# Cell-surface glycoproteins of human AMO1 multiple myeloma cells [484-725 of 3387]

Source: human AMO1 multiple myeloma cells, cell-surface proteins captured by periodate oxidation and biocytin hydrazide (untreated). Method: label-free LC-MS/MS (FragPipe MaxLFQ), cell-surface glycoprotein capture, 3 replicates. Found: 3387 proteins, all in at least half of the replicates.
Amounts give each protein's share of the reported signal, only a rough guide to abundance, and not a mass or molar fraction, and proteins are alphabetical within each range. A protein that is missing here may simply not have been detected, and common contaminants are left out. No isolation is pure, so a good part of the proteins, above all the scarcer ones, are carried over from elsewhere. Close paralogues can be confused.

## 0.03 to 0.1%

| gene | description | annotated in |
| --- | --- | --- |
| ABCE1 | ATP-binding cassette sub-family E member 1 | cytoplasm and mitochondrion |
| ACAD9 | Complex I assembly factor ACAD9, mitochondrial | mitochondrion |
| ACSL4 | Long-chain-fatty-acid--CoA ligase 4 | mitochondrion and peroxisome |
| AFG3L2 | Mitochondrial inner membrane m-AAA protease component AFG3L2 | mitochondrion |
| ALG5 | Dolichyl-phosphate beta-glucosyltransferase | endoplasmic reticulum |
| ANXA2 | Annexin A2 | secreted and extracellular space |
| APOE | Apolipoprotein E | secreted and extracellular space |
| ARCN1 | Coatomer subunit delta | cytoplasm and Golgi |
| ATAD3A | ATPase family AAA domain-containing protein 3A | mitochondrion |
| BAZ1B | Tyrosine-protein kinase BAZ1B | nucleus |
| CADM1 | Cell adhesion molecule 1 | cell membrane and synapse |
| CCT2 | T-complex protein 1 subunit beta | cytoplasm |
| CCT4 | T-complex protein 1 subunit delta | cytoplasm and melanosome |
| CCT6A | T-complex protein 1 subunit zeta | cytoplasm |
| CCT7 | T-complex protein 1 subunit eta | cytoplasm |
| CNNM3 | Metal transporter CNNM3 | cell membrane |
| CORO1A | Coronin-1A | cytoplasm and cytoskeleton |
| COX6C | Cytochrome c oxidase subunit 6C | mitochondrion |
| CS | Citrate synthase, mitochondrial | mitochondrion |
| CUL4A | Cullin-4A |  |
| DNM2 | Dynamin-2 | cytoplasm and cytoskeleton |
| DPM1 | Dolichol-phosphate mannosyltransferase subunit 1 | endoplasmic reticulum |
| EEF1B2 | Elongation factor 1-beta |  |
| EIF5A | Eukaryotic translation initiation factor 5A-1 | cytoplasm and nucleus |
| ELAVL1 | ELAV-like protein 1 | cytoplasm and nucleus |
| EMC1 | ER membrane protein complex subunit 1 | endoplasmic reticulum |
| ERGIC2 | Endoplasmic reticulum-Golgi intermediate compartment protein 2 | endoplasmic reticulum and Golgi |
| ESYT1 | Extended synaptotagmin-1 | endoplasmic reticulum and cell membrane |
| EXOG | Nuclease EXOG, mitochondrial | mitochondrion |
| FAM120A | Constitutive coactivator of PPAR-gamma-like protein 1 | cytoplasm and cell membrane |
| FH | Fumarate hydratase, mitochondrial | mitochondrion and cytoplasm |
| FTSJ3 | pre-rRNA 2'-O-ribose RNA methyltransferase FTSJ3 | nucleus and nucleolus |
| GBF1 | Golgi-specific brefeldin A-resistance guanine nucleotide exchange factor 1 | Golgi and endoplasmic reticulum |
| GNL3 | Guanine nucleotide-binding protein-like 3 | nucleus and nucleolus |
| GOLM2 | Protein GOLM2 | membrane |
| GTF2I | General transcription factor II-I | cytoplasm and nucleus |
| GTPBP4 | GTP-binding protein 4 | nucleus and nucleolus |
| GUSB | Beta-glucuronidase | lysosome |
| HEXA | Beta-hexosaminidase subunit alpha | lysosome |
| HMGB1 | High mobility group protein B1 | nucleus and chromosome |
| IFI16 | Gamma-interferon-inducible protein 16 | nucleus and cytoplasm |
| IFNAR1 | Interferon alpha/beta receptor 1 | cell membrane and late endosome |
| IFNAR2 | Interferon alpha/beta receptor 2 | cell membrane and secreted |
| IGF2R | Cation-independent mannose-6-phosphate receptor | Golgi and endosome membrane |
| IQGAP2 | Ras GTPase-activating-like protein IQGAP2 |  |
| KCNA3 | Potassium voltage-gated channel subfamily A member 3 | cell membrane and cytoplasm |
| KDM5B | Lysine-specific demethylase 5B | nucleus |
| LAX1 | Lymphocyte transmembrane adapter 1 | cell membrane |
| LDHB | L-lactate dehydrogenase B chain | cytoplasm and mitochondrion |
| LRRC8D | Volume-regulated anion channel subunit LRRC8D | cell membrane and endoplasmic reticulum |
| LY9 | T-lymphocyte surface antigen Ly-9 | membrane and cell membrane |
| MACROH2A1 | Core histone macro-H2A.1 | nucleus and chromosome |
| MAGEA10 | Melanoma-associated antigen 10 | nucleus |
| MAN1A1 | Mannosyl-oligosaccharide 1,2-alpha-mannosidase IA | Golgi |
| MAN2A1 | Alpha-mannosidase 2 | Golgi |
| MCM6 | DNA replication licensing factor MCM6 | nucleus and chromosome |
| MT-ND1 | NADH-ubiquinone oxidoreductase chain 1 | mitochondrion |
| MTA2 | Metastasis-associated protein MTA2 | nucleus |
| MTCH2 | Mitochondrial carrier homolog 2 | mitochondrion |
| NDUFA5 | NADH dehydrogenase [ubiquinone] 1 alpha subcomplex subunit 5 | mitochondrion |
| NDUFB11 | NADH dehydrogenase [ubiquinone] 1 beta subcomplex subunit 11, mitochondrial | mitochondrion |
| NDUFB9 | NADH dehydrogenase [ubiquinone] 1 beta subcomplex subunit 9 | mitochondrion |
| NDUFS7 | NADH dehydrogenase [ubiquinone] iron-sulfur protein 7, mitochondrial | mitochondrion |
| NDUFV2 | NADH dehydrogenase [ubiquinone] flavoprotein 2, mitochondrial | mitochondrion |
| NUP133 | Nuclear pore complex protein Nup133 | nucleus and nuclear pore complex |
| NUP188 | Nucleoporin NUP188 | nucleus and nuclear pore complex |
| PABPC4 | Polyadenylate-binding protein 4 | cytoplasm |
| PAICS | Bifunctional phosphoribosylaminoimidazole carboxylase/phosphoribosylaminoimidazole succinocarboxamide synthetase |  |
| PCK2 | Phosphoenolpyruvate carboxykinase [GTP], mitochondrial | mitochondrion |
| PDHB | Pyruvate dehydrogenase E1 component subunit beta, mitochondrial | mitochondrion |
| PDIA4 | Protein disulfide-isomerase A4 | endoplasmic reticulum and melanosome |
| PHGDH | D-3-phosphoglycerate dehydrogenase |  |
| PIGK | GPI-anchor transamidase | endoplasmic reticulum |
| PSMC2 | 26S proteasome regulatory subunit 7 | cytoplasm |
| PSMD11 | 26S proteasome non-ATPase regulatory subunit 11 | nucleus and cytoplasm |
| PSMD14 | 26S proteasome non-ATPase regulatory subunit 14 |  |
| PSMD3 | 26S proteasome non-ATPase regulatory subunit 3 |  |
| RAB11B | Ras-related protein Rab-11B | recycling endosome membrane and cytoplasmic vesicle |
| RBM15 | RNA-binding protein 15 | nucleus and nucleoplasm |
| RPL12 | Large ribosomal subunit protein uL11 | cytoplasm |
| RPL15 | Large ribosomal subunit protein eL15 | cytoplasm |
| RPL27 | Large ribosomal subunit protein eL27 | cytoplasm and cytosol |
| RRBP1 | Ribosome-binding protein 1 | endoplasmic reticulum |
| RUVBL1 | RuvB-like 1 | nucleus and nucleoplasm |
| SAMM50 | Sorting and assembly machinery component 50 homolog | mitochondrion and cytoplasm |
| SCAMP3 | Secretory carrier-associated membrane protein 3 | membrane |
| SDHA | Succinate dehydrogenase [ubiquinone] flavoprotein subunit, mitochondrial | mitochondrion |
| SFPQ | Splicing factor, proline- and glutamine-rich | nucleus and cytoplasm |
| SLC12A2 | Solute carrier family 12 member 2 | basolateral cell membrane |
| SLC16A1 | Monocarboxylate transporter 1 | cell membrane and basolateral cell membrane |
| SLC25A12 | Electrogenic aspartate/glutamate antiporter SLC25A12, mitochondrial | mitochondrion |
| SLC25A42 | Mitochondrial coenzyme A transporter SLC25A42 | mitochondrion |
| SMCHD1 | Structural maintenance of chromosomes flexible hinge domain-containing protein 1 | chromosome |
| SNRPD2 | Small nuclear ribonucleoprotein Sm D2 | cytoplasm and cytosol |
| SNU13 | NHP2-like protein 1 | nucleus and nucleolus |
| SRP14 | Signal recognition particle 14 kDa protein | cytoplasm |
| SRPRA | Signal recognition particle receptor subunit alpha | endoplasmic reticulum |
| STK26 | Serine/threonine-protein kinase 26 | cytoplasm and Golgi |
| TIMM50 | Mitochondrial import inner membrane translocase subunit TIM50 | mitochondrion and nucleus |
| TMED10 | Transmembrane emp24 domain-containing protein 10 | endoplasmic reticulum and Golgi |
| TMEM205 | Transmembrane protein 205 | membrane |
| TMT1A | Thiol S-methyltransferase TMT1A | lipid droplet and endoplasmic reticulum |
| TOMM22 | Mitochondrial import receptor subunit TOM22 homolog | mitochondrion |
| TPI1 | Triosephosphate isomerase | cytoplasm |
| TRIM28 | Transcription intermediary factor 1-beta | nucleus |
| UBA1 | Ubiquitin-like modifier-activating enzyme 1 | cytoplasm and mitochondrion |
| UMPS | Uridine 5'-monophosphate synthase |  |
| USO1 | General vesicular transport factor p115 | cytoplasm and cytosol |
| VCP | Transitional endoplasmic reticulum ATPase | cytoplasm and cytosol |
| WARS1 | Tryptophan--tRNA ligase, cytoplasmic | cytoplasm |
| YWHAB | 14-3-3 protein beta/alpha | cytoplasm and melanosome |
| YWHAZ | 14-3-3 protein zeta/delta | cytoplasm and melanosome |
| ZMPSTE24 | CAAX prenyl protease 1 homolog | endoplasmic reticulum and nucleus |

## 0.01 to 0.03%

| gene | name | annotated in |
| --- | --- | --- |
| AARS1 | Alanine--tRNA ligase, cytoplasmic | cytoplasm and nucleus |
| ABCB1 | ATP-dependent translocase ABCB1 | cell membrane and apical cell membrane |
| ACAA2 | 3-ketoacyl-CoA thiolase, mitochondrial | mitochondrion |
| ACO2 | Aconitate hydratase, mitochondrial | mitochondrion |
| ACTN4 | Alpha-actinin-4 | nucleus and cytoplasm |
| ADAM10 | Disintegrin and metalloproteinase domain-containing protein 10 | cell membrane and Golgi |
| ADAR | Double-stranded RNA-specific adenosine deaminase | cytoplasm and nucleus |
| AGPAT5 | 1-acyl-sn-glycerol-3-phosphate acyltransferase epsilon | endoplasmic reticulum and nucleus |
| ALG2 | Alpha-1,3/1,6-mannosyltransferase ALG2 | endoplasmic reticulum |
| ARHGEF2 | Rho guanine nucleotide exchange factor 2 | cytoplasm and cytoskeleton |
| ATP1A3 | Sodium/potassium-transporting ATPase subunit alpha-3 | cell membrane |
| ATP2B4 | Plasma membrane calcium-transporting ATPase 4 | cell membrane and cell projection |
| ATP5F1D | ATP synthase F(1) complex subunit delta, mitochondrial | mitochondrion |
| ATP5PB | ATP synthase peripheral stalk subunit b, mitochondrial | mitochondrion |
| BCKDHB | 2-oxoisovalerate dehydrogenase subunit beta, mitochondrial | mitochondrion |
| BTN3A1 | Butyrophilin subfamily 3 member A1 | cell membrane |
| BTN3A2 | Butyrophilin subfamily 3 member A2 | cell membrane |
| C16orf54 | Transmembrane protein C16orf54 | membrane |
| CAMK1D | Calcium/calmodulin-dependent protein kinase type 1D | cytoplasm and nucleus |
| CAV1 | Caveolin-1 | Golgi and cell membrane |
| CCT8 | T-complex protein 1 subunit theta | cytoplasm and cytoskeleton |
| CDK5RAP3 | CDK5 regulatory subunit-associated protein 3 | endoplasmic reticulum and cytoplasm |
| CHD4 | Chromodomain-helicase-DNA-binding protein 4 | nucleus and cytoplasm |
| CLGN | Calmegin | endoplasmic reticulum |
| CORO7 | Coronin-7 | Golgi and cytoplasmic vesicle |
| CYFIP2 | Cytoplasmic FMR1-interacting protein 2 | cytoplasm and nucleus |
| DARS1 | Aspartate--tRNA ligase, cytoplasmic | cytoplasm and cytosol |
| DCTN1 | Dynactin subunit 1 | cytoplasm and cytoskeleton |
| DHRS2 | Dehydrogenase/reductase SDR family member 2, mitochondrial | mitochondrion and nucleus |
| ECE1 | Endothelin-converting enzyme 1 | cell membrane |
| ECI1 | Enoyl-CoA delta isomerase 1, mitochondrial | mitochondrion |
| EFTUD2 | 116 kDa U5 small nuclear ribonucleoprotein component | nucleus |
| EIF2AK2 | Interferon-induced, double-stranded RNA-activated protein kinase | cytoplasm and nucleus |
| EIF3B | Eukaryotic translation initiation factor 3 subunit B | cytoplasm and stress granule |
| EIF3E | Eukaryotic translation initiation factor 3 subunit E | cytoplasm and nucleus |
| EIF3M | Eukaryotic translation initiation factor 3 subunit M | cytoplasm |
| EIF4A1 | Eukaryotic initiation factor 4A-I | cytoplasm and perinuclear region |
| ENTPD1 | Ectonucleoside triphosphate diphosphohydrolase 1 | membrane and caveola |
| FAM234A | Protein FAM234A | membrane |
| FARSA | Phenylalanine--tRNA ligase alpha subunit | cytoplasm |
| FKBP11 | Peptidyl-prolyl cis-trans isomerase FKBP11 | membrane |
| FKBP4 | Peptidyl-prolyl cis-trans isomerase FKBP4 | cytoplasm and cytosol |
| GLDC | Glycine dehydrogenase (decarboxylating), mitochondrial | mitochondrion |
| GNB2 | Guanine nucleotide-binding protein G(I)/G(S)/G(T) subunit beta-2 | cytoplasm and perinuclear region |
| GPR89A | Golgi pH regulator A | Golgi |
| GSTP1 | Glutathione S-transferase P | cytoplasm and mitochondrion |
| H1-10 | Histone H1.10 | nucleus and chromosome |
| HADH | Hydroxyacyl-coenzyme A dehydrogenase, mitochondrial | mitochondrion |
| HELLS | Lymphoid-specific helicase | nucleus |
| HNRNPD | Heterogeneous nuclear ribonucleoprotein D0 | nucleus and cytoplasm |
| HNRNPUL1 | Heterogeneous nuclear ribonucleoprotein U-like protein 1 | nucleus |
| IDH3B | Isocitrate dehydrogenase [NAD] subunit beta, mitochondrial | mitochondrion |
| ILF3 | Interleukin enhancer-binding factor 3 | nucleus and nucleolus |
| IRF4 | Interferon regulatory factor 4 | nucleus and cytoplasm |
| KHDRBS1 | KH domain-containing, RNA-binding, signal transduction-associated protein 1 | nucleus and cytoplasm |
| LMNA | Prelamin-A/C | nucleus and nucleoplasm |
| LPCAT1 | Lysophosphatidylcholine acyltransferase 1 | endoplasmic reticulum and Golgi |
| MAGT1 | Dolichyl-diphosphooligosaccharide--protein glycosyltransferase subunit MAGT1 | cell membrane and endoplasmic reticulum |
| MAIP1 | m-AAA protease-interacting protein 1, mitochondrial | mitochondrion |
| MELTF | Melanotransferrin | cell membrane |
| MICOS13 | MICOS complex subunit MIC13 | mitochondrion |
| MRPS30 | Large ribosomal subunit protein mL65 | mitochondrion |
| MYO18A | Unconventional myosin-XVIIIa | Golgi and cytoplasm |
| NCR3LG1 | Natural cytotoxicity triggering receptor 3 ligand 1 | cell membrane |
| NDUFA6 | NADH dehydrogenase [ubiquinone] 1 alpha subcomplex subunit 6 | mitochondrion |
| NDUFV1 | NADH dehydrogenase [ubiquinone] flavoprotein 1, mitochondrial | mitochondrion |
| NOP2 | 28S rRNA (cytosine(4447)-C(5))-methyltransferase | nucleus and nucleolus |
| NPEPPS | Puromycin-sensitive aminopeptidase | cytoplasm and cytosol |
| NUCB1 | Nucleobindin-1 | Golgi and cytoplasm |
| NUP155 | Nuclear pore complex protein Nup155 | nucleus and nuclear pore complex |
| NUP93 | Nuclear pore complex protein Nup93 | nucleus and nuclear pore complex |
| OLA1 | Obg-like ATPase 1 | cytoplasm and nucleus |
| OS9 | Protein OS-9 | endoplasmic reticulum |
| OXSR1 | Serine/threonine-protein kinase OSR1 | cytoplasm |
| PDHA1 | Pyruvate dehydrogenase E1 component subunit alpha, somatic form, mitochondrial | mitochondrion |
| PIGU | GPI-anchor transamidase component PIGU | endoplasmic reticulum |
| PLEC | Plectin | cytoplasm and cytoskeleton |
| PNN | Pinin | nucleus and cell junction |
| POLR2C | DNA-directed RNA polymerase II subunit RPB3 | nucleus |
| PPA1 | Inorganic pyrophosphatase | cytoplasm |
| PRDX2 | Peroxiredoxin-2 | cytoplasm |
| PRKCSH | Glucosidase 2 subunit beta | endoplasmic reticulum |
| PRNP | Major prion protein | cell membrane and Golgi |
| PSMC5 | 26S proteasome regulatory subunit 8 | cytoplasm and nucleus |
| PSMC6 | 26S proteasome regulatory subunit 10B | cytoplasm and nucleus |
| PSMD7 | 26S proteasome non-ATPase regulatory subunit 7 |  |
| PTBP1 | Polypyrimidine tract-binding protein 1 | nucleus |
| QARS1 | Glutamine--tRNA ligase | cytoplasm and cytosol |
| QSOX2 | Sulfhydryl oxidase 2 | membrane and secreted |
| RBBP4 | Histone-binding protein RBBP4 | nucleus and chromosome |
| ROBO1 | Roundabout homolog 1 | cell membrane and cell projection |
| RPL7L1 | Ribosomal protein uL30-like |  |
| RPS15 | Small ribosomal subunit protein uS19 | cytoplasm |
| S1PR2 | Sphingosine 1-phosphate receptor 2 | cell membrane |
| S1PR4 | Sphingosine 1-phosphate receptor 4 | cell membrane |
| SF3B3 | Splicing factor 3B subunit 3 | nucleus |
| SLC23A2 | Solute carrier family 23 member 2 | cell membrane |
| SLC25A1 | Tricarboxylate transport protein, mitochondrial | mitochondrion |
| SLC25A13 | Electrogenic aspartate/glutamate antiporter SLC25A13, mitochondrial | mitochondrion |
| SLC26A2 | Sulfate transporter | cell membrane and apical cell membrane |
| SLC9A1 | Sodium/hydrogen exchanger 1 | cell membrane and basolateral cell membrane |
| SMC1A | Structural maintenance of chromosomes protein 1A | nucleus and chromosome |
| SNRNP200 | U5 small nuclear ribonucleoprotein 200 kDa helicase | nucleus |
| SNRNP70 | U1 small nuclear ribonucleoprotein 70 kDa | nucleus and nucleoplasm |
| SRM | Spermidine synthase |  |
| SRP72 | Signal recognition particle subunit SRP72 | cytoplasm and endoplasmic reticulum |
| SRPRB | Signal recognition particle receptor subunit beta | endoplasmic reticulum |
| SSB | Lupus La protein | nucleus |
| STAG2 | Cohesin subunit SA-2 | nucleus and chromosome |
| STAT1 | Signal transducer and activator of transcription 1-alpha/beta | cytoplasm and nucleus |
| SUPT16H | FACT complex subunit SPT16 | nucleus and chromosome |
| TAPBP | Tapasin | endoplasmic reticulum |
| TARDBP | TAR DNA-binding protein 43 | nucleus and cytoplasm |
| TCOF1 | Treacle protein | nucleus and nucleolus |
| TFAM | Transcription factor A, mitochondrial | mitochondrion |
| TMED4 | Transmembrane emp24 domain-containing protein 4 | endoplasmic reticulum |
| TMPO | Lamina-associated polypeptide 2, isoform alpha | nucleus and chromosome |
| TMX3 | Protein disulfide-isomerase TMX3 | endoplasmic reticulum |
| TNFRSF10B | Tumor necrosis factor receptor superfamily member 10B | membrane |
| TNFRSF10D | Tumor necrosis factor receptor superfamily member 10D | membrane |
| TPR | Nucleoprotein TPR | nucleus and nuclear pore complex |
| TRAM1 | Translocating chain-associated membrane protein 1 | endoplasmic reticulum |
| TRIP12 | E3 ubiquitin-protein ligase TRIP12 | nucleus and nucleoplasm |
| TSFM | Elongation factor Ts, mitochondrial | mitochondrion |
| UBR4 | E3 ubiquitin-protein ligase UBR4 | cytoplasm and cytoskeleton |
| UQCRFS1 | Cytochrome b-c1 complex subunit Rieske, mitochondrial | mitochondrion |
| VARS1 | Valine--tRNA ligase |  |
| WASHC4 | WASH complex subunit 4 | early endosome |
| XPO7 | Exportin-7 | cytoplasm and nucleus |